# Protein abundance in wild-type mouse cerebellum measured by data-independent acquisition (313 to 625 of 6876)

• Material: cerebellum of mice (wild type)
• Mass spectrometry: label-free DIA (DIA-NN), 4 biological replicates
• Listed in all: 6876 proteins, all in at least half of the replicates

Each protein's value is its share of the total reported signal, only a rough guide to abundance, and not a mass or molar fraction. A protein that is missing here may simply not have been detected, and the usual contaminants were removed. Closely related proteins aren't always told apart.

gene name	accession	protein	share (ppm)
Vcp	Q01853	Transitional endoplasmic reticulum ATPase	450
Syt1	P46096	Synaptotagmin-1	450
Cisd1	Q91WS0	CDGSH iron-sulfur domain-containing protein 1	450
Dpysl5	Q9EQF6	Dihydropyrimidinase-related protein 5	450
Rap1a/Rap1b	P62835	Ras-related protein Rap-1A	450
Sri	Q6P069	Sorcin	450
Asrgl1	Q8C0M9	Isoaspartyl peptidase/L-asparaginase	440
Rab7a	P51150	Ras-related protein Rab-7a	440
Qdpr	Q8BVI4	Dihydropteridine reductase	440
Rybp	Q8CCI5	RING1 and YY1-binding protein	440
Homer3	Q99JP6	Homer protein homolog 3	430
Nme1	P15532	Nucleoside diphosphate kinase A	430
Slc3a2	P10852	Amino acid transporter heavy chain SLC3A2	430
Atp5pf	P97450	ATP synthase peripheral stalk subunit F6, mitochondrial	430
Mgst3	Q9CPU4	Glutathione S-transferase 3, mitochondrial	430
Slc25a11	Q9CR62	Mitochondrial 2-oxoglutarate/malate carrier protein	430
Etfb	Q9DCW4	Electron transfer flavoprotein subunit beta	430
Fh	P97807	Fumarate hydratase, mitochondrial	430
Cotl1	Q9CQI6	Coactosin-like protein	430
Purb	O35295	Transcriptional regulator protein Pur-beta	430
Rpl31	P62900	Large ribosomal subunit protein eL31	430
Suclg1	Q9WUM5	Succinate--CoA ligase [ADP/GDP-forming] subunit alpha, mitochondrial	430
Slc12a5	Q91V14	Solute carrier family 12 member 5	430
Mag	P20917	Myelin-associated glycoprotein	420
Hspa5	P20029	Endoplasmic reticulum chaperone BiP	420
Gap43	P06837	Neuromodulin	420
Hnrnpl	Q8R081	Heterogeneous nuclear ribonucleoprotein L	420
H2az1/H2az2	P0C0S6	Histone H2A.Z	420
Hpcal1	P62748	Hippocalcin-like protein 1	420
Rpl4	Q9D8E6	Large ribosomal subunit protein uL4	420
Actr1a/Actr1b	P61164	Alpha-centractin	420
Ndufs5	Q99LY9	NADH dehydrogenase [ubiquinone] iron-sulfur protein 5	420
Dynll2	Q9D0M5	Dynein light chain 2, cytoplasmic	420
Bag1	Q60739	BAG family molecular chaperone regulator 1	420
Ddx39a/Ddx39b	Q8VDW0	ATP-dependent RNA helicase DDX39A	420
Lin7a	Q8JZS0	Protein lin-7 homolog A	420
Atp6v0d1	P51863	V-type proton ATPase subunit d 1	420
Sptbn2	Q68FG2	Spectrin beta chain	420
Dgkz	Q80UP3	Diacylglycerol kinase zeta	420
Ndufb10	Q9DCS9	NADH dehydrogenase [ubiquinone] 1 beta subcomplex subunit 10	410
Ndufs3	Q9DCT2	NADH dehydrogenase [ubiquinone] iron-sulfur protein 3, mitochondrial	410
Gnai2	P08752	Guanine nucleotide-binding protein G(i) subunit alpha-2	410
Khdrbs1	Q60749	KH domain-containing, RNA-binding, signal transduction-associated protein 1	410
Atp5f1d	Q9D3D9	ATP synthase F(1) complex subunit delta, mitochondrial	410
Hcn2	O88703	Potassium/sodium hyperpolarization-activated cyclic nucleotide-gated channel 2	410
Rpl7a	P12970	Large ribosomal subunit protein eL8	410
Lsamp	Q8BLK3	Limbic system-associated membrane protein	410
Hepacam	Q640R3	Hepatic and glial cell adhesion molecule	400
Map1a	Q9QYR6	Microtubule-associated protein 1A	400
Rpl14	Q9CR57	Large ribosomal subunit protein eL14	400
Pak1	O88643	Serine/threonine-protein kinase PAK 1	400
Cct8	P42932	T-complex protein 1 subunit theta	400
S100b	P50114	Protein S100-B	400
Canx	P35564	Calnexin	400
Rps3a	P97351	Small ribosomal subunit protein eS1	400
Septin5	Q9Z2Q6	Septin-5	400
Pcmt1	P23506	Protein-L-isoaspartate(D-aspartate) O-methyltransferase	400
Gls	D3Z7P3	Glutaminase kidney isoform, mitochondrial	400
Acsbg1	Q99PU5	Long-chain-fatty-acid--CoA ligase ACSBG1	400
Taldo1	Q93092	Transaldolase	400
Slc6a1	P31648	Sodium- and chloride-dependent GABA transporter 1	400
Ndufb11	O09111	NADH dehydrogenase [ubiquinone] 1 beta subcomplex subunit 11, mitochondrial	390
Sirpa	P97797	Tyrosine-protein phosphatase non-receptor type substrate 1	390
Lin7b/Lin7c/Lin7a	O88951	Protein lin-7 homolog B	390
Snap91	Q61548	Clathrin coat assembly protein AP180	390
Erp29	P57759	Endoplasmic reticulum resident protein 29	390
Lmnb2	P21619	Lamin-B2	390
Lasp1	Q61792	LIM and SH3 domain protein 1	390
Pgd	Q9DCD0	6-phosphogluconate dehydrogenase, decarboxylating	390
Rpl23	P62830	Large ribosomal subunit protein uL14	390
Hp1bp3	Q3TEA8	Heterochromatin protein 1-binding protein 3	390
Eef1b	O70251	Elongation factor 1-beta	390
Septin4	P28661	Septin-4	390
Rpl22	P67984	Large ribosomal subunit protein eL22	390
Ak1	Q9R0Y5	Adenylate kinase isoenzyme 1	390
Immt	Q8CAQ8	MICOS complex subunit Mic60	380
Ndufb6	Q3UIU2	NADH dehydrogenase [ubiquinone] 1 beta subcomplex subunit 6	380
Rab2a/Rab2b	P53994	Ras-related protein Rab-2A	380
Vdac3	Q60931	Non-selective voltage-gated ion channel VDAC3	380
Arpc4	P59999	Actin-related protein 2/3 complex subunit 4	380
Ank2	Q8C8R3	Ankyrin-2	380
Rpl13a	P19253	Large ribosomal subunit protein uL13	380
Myl12b/Myl9	Q3THE2	Myosin regulatory light chain 12B	380
Rpl18	P35980	Large ribosomal subunit protein eL18	380
Rps18	P62270	Small ribosomal subunit protein uS13	380
Mtch2	Q791V5	Mitochondrial carrier homolog 2	380
P4hb	P09103	Protein disulfide-isomerase	370
Ncl	P09405	Nucleolin	370
Aldh6a1	Q9EQ20	Methylmalonate-semialdehyde/malonate-semialdehyde dehydrogenase [acylating], mitochondrial	370
Ptprz1	B9EKR1	Receptor-type tyrosine-protein phosphatase zeta	370
Ap2a2	P17427	AP-2 complex subunit alpha-2	370
Rpl8	P62918	Large ribosomal subunit protein uL2	370
Pcbp1	P60335	Poly(rC)-binding protein 1	370
Sfxn5	Q925N0	Sideroflexin-5	370
Rps19	Q9CZX8	Small ribosomal subunit protein eS19	370
Kctd12	Q6WVG3	BTB/POZ domain-containing protein KCTD12	360
Syt12	Q920N7	Synaptotagmin-12	360
Rps16	P14131	Small ribosomal subunit protein uS9	360
Dlg2	Q91XM9	Disks large homolog 2	360
Sucla2	Q9Z2I9	Succinate--CoA ligase [ADP-forming] subunit beta, mitochondrial	360
Gdi2	Q61598	Rab GDP dissociation inhibitor beta	360
Npm1	Q61937	Nucleophosmin	360
Hnrnpm	Q9D0E1	Heterogeneous nuclear ribonucleoprotein M	360
Anxa6	P14824	Annexin A6	360
Ppib	P24369	Peptidyl-prolyl cis-trans isomerase B	360
Prrt2	E9PUL5	Proline-rich transmembrane protein 2	360
Ap2a1	P17426	AP-2 complex subunit alpha-1	350
Ctsd	P18242	Cathepsin D	350
Ap2b1	Q9DBG3	AP-2 complex subunit beta	350
Rps4x	P62702	Small ribosomal subunit protein eS4	350
Ndufb3	Q9CQZ6	NADH dehydrogenase [ubiquinone] 1 beta subcomplex subunit 3	350
Tardbp	Q921F2	TAR DNA-binding protein 43	350
Basp1	Q91XV3	Brain acid soluble protein 1	350
Arf5	P84084	ADP-ribosylation factor 5	350
Cct4	P80315	T-complex protein 1 subunit delta	350
Gnai1	B2RSH2	Guanine nucleotide-binding protein G(i) subunit alpha-1	350
Pcp2	P12660	Purkinje cell protein 2	350
Rps2	P25444	Small ribosomal subunit protein uS5	350
Ppa1	Q9D819	Inorganic pyrophosphatase	350
Phgdh	Q61753	D-3-phosphoglycerate dehydrogenase	350
Ndrg3	Q9QYF9	Protein NDRG3	350
Atp1b3	P97370	Sodium/potassium-transporting ATPase subunit beta-3	350
Add1	Q9QYC0	Alpha-adducin	340
Idh1	O88844	Isocitrate dehydrogenase [NADP] cytoplasmic	340
Ntm	Q99PJ0	Neurotrimin	340
Hadhb	Q99JY0	Trifunctional enzyme subunit beta, mitochondrial	340
Rpl35	Q6ZWV7	Large ribosomal subunit protein uL29	340
Septin3	Q9Z1S5	Neuronal-specific septin-3	340
U2af1	Q9D883	Splicing factor U2AF 35 kDa subunit	340
Rab1b	Q9D1G1	Ras-related protein Rab-1B	330
Hnrnpul2	Q00PI9	Heterogeneous nuclear ribonucleoprotein U-like protein 2	330
Srsf1	Q6PDM2	Serine/arginine-rich splicing factor 1	330
Rpl27	P61358	Large ribosomal subunit protein eL27	330
Hmgb2	P30681	High mobility group protein B2	330
Etfa	Q99LC5	Electron transfer flavoprotein subunit alpha, mitochondrial	330
Rtn4	Q99P72	Reticulon-4	330
Cct3	P80318	T-complex protein 1 subunit gamma	330
Nucks1	Q80XU3	Nuclear ubiquitous casein and cyclin-dependent kinase substrate 1	330
Ube2d2	P62838	Ubiquitin-conjugating enzyme E2 D2	330
Ppp2cb/Ppp2ca	P62715	Serine/threonine-protein phosphatase 2A catalytic subunit beta isoform	330
Ndufa12	Q7TMF3	NADH dehydrogenase [ubiquinone] 1 alpha subcomplex subunit 12	330
Pygb	Q8CI94	Glycogen phosphorylase, brain form	330
Slc25a22	Q9D6M3	Mitochondrial glutamate carrier 1	330
Tnc	Q80YX1	Tenascin	330
Rpl26	P61255	Large ribosomal subunit protein uL24	320
Ndufb8	Q9D6J5	NADH dehydrogenase [ubiquinone] 1 beta subcomplex subunit 8, mitochondrial	320
Ddx5	Q61656	Probable ATP-dependent RNA helicase DDX5	320
Dync1h1	Q9JHU4	Cytoplasmic dynein 1 heavy chain 1	320
Ndufb5	Q9CQH3	NADH dehydrogenase [ubiquinone] 1 beta subcomplex subunit 5, mitochondrial	320
Rab14	Q91V41	Ras-related protein Rab-14	320
Wdr1	O88342	WD repeat-containing protein 1	320
Mapk1	P63085	Mitogen-activated protein kinase 1	320
St13	Q99L47	Hsc70-interacting protein	320
Rpl9	P51410	Large ribosomal subunit protein uL6	320
Gng3	P63216	Guanine nucleotide-binding protein G(I)/G(S)/G(O) subunit gamma-3	320
Pdxk	Q8K183	Pyridoxal kinase	310
Rnmt	Q9D0L8	mRNA cap guanine-N(7) methyltransferase	310
Cbln3	Q9JHG0	Cerebellin-3	310
Alb	P07724	Albumin	310
Map2	P20357	Microtubule-associated protein 2	310
Ndufa7	Q9Z1P6	NADH dehydrogenase [ubiquinone] 1 alpha subcomplex subunit 7	310
Rpl6	P47911	Large ribosomal subunit protein eL6	310
Pafah1b2	Q61206	Platelet-activating factor acetylhydrolase IB subunit alpha2	310
Rpl10a	P53026	Large ribosomal subunit protein uL1	310
Dctn2	Q99KJ8	Dynactin subunit 2	310
Vat1l	Q80TB8	Synaptic vesicle membrane protein VAT-1 homolog-like	310
Cct7	P80313	T-complex protein 1 subunit eta	310
Ap1b1/Ap2b1	O35643	AP-1 complex subunit beta-1	310
Hspa4	Q61316	Heat shock 70 kDa protein 4	310
Prpf19	Q99KP6	Pre-mRNA-processing factor 19	310
Inpp5a	Q7TNC9	Inositol polyphosphate-5-phosphatase A	310
Prkaca/Prkacb	P05132	cAMP-dependent protein kinase catalytic subunit alpha	300
Map6	Q7TSJ2	Microtubule-associated protein 6	300
Atp6v1h	Q8BVE3	V-type proton ATPase subunit H	300
Mpc1	P63030	Mitochondrial pyruvate carrier 1	300
Nipsnap1	O55125	Protein NipSnap homolog 1	300
Rps11	P62281	Small ribosomal subunit protein uS17	300
Dhx9	O70133	ATP-dependent RNA helicase A	300
Dnm1l	Q8K1M6	Dynamin-1-like protein	300
Rpsa	P14206	Small ribosomal subunit protein uS2	300
Rbmxl1	Q91VM5	RNA binding motif protein, X-linked-like-1	300
Hmgb3	O54879	High mobility group protein B3	300
Capzb	P47757	F-actin-capping protein subunit beta	300
Pgm1	Q9D0F9	Phosphoglucomutase-1	300
Cttn	Q60598	Src substrate cortactin	290
Ndufs7	Q9DC70	NADH dehydrogenase [ubiquinone] iron-sulfur protein 7, mitochondrial	290
Psip1	Q99JF8	PC4 and SFRS1-interacting protein	290
Syncrip	Q7TMK9	Heterogeneous nuclear ribonucleoprotein Q	290
Cbr1	P48758	Carbonyl reductase [NADPH] 1	290
Apoo	Q9DCZ4	MICOS complex subunit Mic26	290
Idh3g	P70404	Isocitrate dehydrogenase [NAD] subunit gamma 1, mitochondrial	290
Mobp	Q9D2P8	Myelin-associated oligodendrocyte basic protein	290
Aars1	Q8BGQ7	Alanine--tRNA ligase, cytoplasmic	290
Ndufa9	Q9DC69	NADH dehydrogenase [ubiquinone] 1 alpha subcomplex subunit 9, mitochondrial	290
Rab5c	P35278	Ras-related protein Rab-5C	290
Hnrnpa0	Q9CX86	Heterogeneous nuclear ribonucleoprotein A0	290
Rpl5	P47962	Large ribosomal subunit protein uL18	290
Rplp0	P14869	Large ribosomal subunit protein uL10	290
Rps8	P62242	Small ribosomal subunit protein eS8	290
Ube2l3	P68037	Ubiquitin-conjugating enzyme E2 L3	290
Ahcyl1	Q80SW1	S-adenosylhomocysteine hydrolase-like protein 1	290
Cggbp1	Q8BHG9	CGG triplet repeat-binding protein 1	290
Rps14	P62264	Small ribosomal subunit protein uS11	280
Pea15	Q62048	Astrocytic phosphoprotein PEA-15	280
Efhd2	Q9D8Y0	EF-hand domain-containing protein D2	280
Ddx39b	Q9Z1N5	Spliceosome RNA helicase Ddx39b	280
Hnrnpf	Q9Z2X1	Heterogeneous nuclear ribonucleoprotein F	280
Actr2	P61161	Actin-related protein 2	280
Nono	Q99K48	Non-POU domain-containing octamer-binding protein	280
Atp6v1d	P57746	V-type proton ATPase subunit D	280
Snrpd1	P62315	Small nuclear ribonucleoprotein Sm D1	280
Acat3	Q80X81	Acetyl-Coenzyme A acetyltransferase 3	280
Pfn2	Q9JJV2	Profilin-2	280
Rph3a	P47708	Rabphilin-3A	280
Naxe	Q8K4Z3	NAD(P)H-hydrate epimerase	280
Myef2	Q8C854	Myelin expression factor 2	280
Smarcb1	Q9Z0H3	SWI/SNF-related matrix-associated actin-dependent regulator of chromatin subfamily B member 1	280
Ranbp1	P34022	Ran-specific GTPase-activating protein	280
Plpp3	Q99JY8	Phospholipid phosphatase 3	280
Gnaq	P21279	Guanine nucleotide-binding protein G(q) subunit alpha	280
Cand1	Q6ZQ38	Cullin-associated NEDD8-dissociated protein 1	280
Rida	P52760	2-iminobutanoate/2-iminopropanoate deaminase	280
Septin11	Q8C1B7	Septin-11	280
Pabpc1	P29341	Polyadenylate-binding protein 1	270
Pgrmc1	O55022	Membrane-associated progesterone receptor component 1	270
Cadm4	Q8R464	Cell adhesion molecule 4	270
Enpp2	Q9R1E6	Autotaxin	270
Rab35	Q6PHN9	Ras-related protein Rab-35	270
Ndufv3	Q8BK30	NADH dehydrogenase [ubiquinone] flavoprotein 3, mitochondrial	270
Scrn1	Q9CZC8	Secernin-1	270
Ncdn	Q9Z0E0	Neurochondrin	270
Atp2a3	Q64518	Sarcoplasmic/endoplasmic reticulum calcium ATPase 3	270
Mog	Q61885	Myelin-oligodendrocyte glycoprotein	270
Tpm3-rs7	D3Z2H9	Tropomyosin 3, related sequence 7	270
Prxl2a	Q9CYH2	Peroxiredoxin-like 2A	270
Fubp1	Q91WJ8	Far upstream element-binding protein 1	270
Bdh1	Q80XN0	D-beta-hydroxybutyrate dehydrogenase, mitochondrial	270
Cct6a	P80317	T-complex protein 1 subunit zeta	260
Grb2	Q60631	Growth factor receptor-bound protein 2	260
Rala	P63321	Ras-related protein Ral-A	260
Aldh5a1	Q8BWF0	Succinate-semialdehyde dehydrogenase, mitochondrial	260
Tmsb4x	P20065	Thymosin beta-4	260
Ndufa10	Q99LC3	NADH dehydrogenase [ubiquinone] 1 alpha subcomplex subunit 10, mitochondrial	260
Pitpna	P53810	Phosphatidylinositol transfer protein alpha isoform	260
Rpl11	Q9CXW4	Large ribosomal subunit protein uL5	260
Atp2b1	G5E829	Plasma membrane calcium-transporting ATPase 1	250
Psma1	Q9R1P4	Proteasome subunit alpha type-1	250
Sfxn1	Q99JR1	Sideroflexin-1	250
Ndufv1	Q91YT0	NADH dehydrogenase [ubiquinone] flavoprotein 1, mitochondrial	250
Khsrp	Q3U0V1	Far upstream element-binding protein 2	250
Epb41l3	Q9WV92	Band 4.1-like protein 3	250
Ganab	Q8BHN3	Neutral alpha-glucosidase AB	250
Tecr	Q9CY27	Very-long-chain enoyl-CoA reductase	250
Cct2	P80314	T-complex protein 1 subunit beta	250
Atp2b3	Q0VF55	Calcium-transporting ATPase	250
Mpc2	Q9D023	Mitochondrial pyruvate carrier 2	250
Rps7	P62082	Small ribosomal subunit protein eS7	250
Hadh	Q61425	Hydroxyacyl-coenzyme A dehydrogenase, mitochondrial	250
Ahsa1	Q8BK64	Activator of 90 kDa heat shock protein ATPase homolog 1	250
Macroh2a2	Q8CCK0	Core histone macro-H2A.2	250
Gdap1l1	Q8VE33	Ganglioside-induced differentiation-associated protein 1-like 1	250
U2af2	P26369	Splicing factor U2AF 65 kDa subunit	250
Tceal5	Q8CCT4	Transcription elongation factor A protein-like 5	250
Chmp4b	Q9D8B3	Charged multivesicular body protein 4b	250
Stmn1	P54227	Stathmin	250
Arpc1a	Q9R0Q6	Actin-related protein 2/3 complex subunit 1A	240
Rpl35a	O55142	Large ribosomal subunit protein eL33	240
Napg	Q9CWZ7	Gamma-soluble NSF attachment protein	240
Map2k1	P31938	Dual specificity mitogen-activated protein kinase kinase 1	240
Apoe	P08226	Apolipoprotein E	240
Rmdn3	Q3UJU9	Regulator of microtubule dynamics protein 3	240
Ube2m	P61082	NEDD8-conjugating enzyme Ubc12	240
Eef1g	Q9D8N0	Elongation factor 1-gamma	240
Pafah1b1	P63005	Platelet-activating factor acetylhydrolase IB subunit beta	240
Tuba8	Q9JJZ2	Tubulin alpha-8 chain	240
Acot1/Acot2	O55137	Acyl-coenzyme A thioesterase 1	240
Eef1d	P57776	Elongation factor 1-delta	240
Map1b	P14873	Microtubule-associated protein 1B	240
Rps10	P63325	Small ribosomal subunit protein eS10	240
Tfg	Q9Z1A1	TFG protein	240
Ssb	P32067	Lupus La protein homolog	240
Scp2	P32020	Sterol carrier protein 2	240
Sfxn3	Q91V61	Sideroflexin-3	240
Elavl1	P70372	ELAV-like protein 1	240
Rufy3	Q9D394	Protein RUFY3	240
Acyp1	P56376	Acylphosphatase-1	240
Pfkp	Q9WUA3	ATP-dependent 6-phosphofructokinase, platelet type	240
Hspa4l	P48722	Heat shock 70 kDa protein 4L	230
Rpl15	Q9CZM2	Large ribosomal subunit protein eL15	230
Rpl13	P47963	Large ribosomal subunit protein eL13	230
Eif5a	P63242	Eukaryotic translation initiation factor 5A-1	230
Map4	P27546	Microtubule-associated protein 4	230
Psma7	Q9Z2U0	Proteasome subunit alpha type-7	230
Npepps	Q11011	Puromycin-sensitive aminopeptidase	230
Arpc3	Q9JM76	Actin-related protein 2/3 complex subunit 3	230
Nme2	Q01768	Nucleoside diphosphate kinase B	230
Nedd8	P29595	Ubiquitin-like protein NEDD8	230
Pdhx	Q8BKZ9	Pyruvate dehydrogenase protein X component, mitochondrial	230
Phyhipl	Q8BGT8	Phytanoyl-CoA hydroxylase-interacting protein-like	230
Rack1	P68040	Small ribosomal subunit protein RACK1	230
Myo5a	Q99104	Unconventional myosin-Va	230
H2ac21	Q64522	Histone H2A type 2-B	230
Auh	Q9JLZ3	Methylglutaconyl-CoA hydratase, mitochondrial	230
Camk2a	P11798	Calcium/calmodulin-dependent protein kinase type II subunit alpha	230
Ppp3r1	Q63810	Calcineurin subunit B type 1	230
Igsf8	Q8R366	Immunoglobulin superfamily member 8	230
Ndufs8	Q8K3J1	NADH dehydrogenase [ubiquinone] iron-sulfur protein 8, mitochondrial	230
Dnaja2	Q9QYJ0	DnaJ homolog subfamily A member 2	230
Psmc1	P62192	26S proteasome regulatory subunit 4	230
Raly	Q64012	RNA-binding protein Raly	230
Acad9	Q8JZN5	Complex I assembly factor ACAD9, mitochondrial	230
Hadha	Q8BMS1	Trifunctional enzyme subunit alpha, mitochondrial	230
Epm2aip1	Q8VEH5	EPM2A-interacting protein 1	230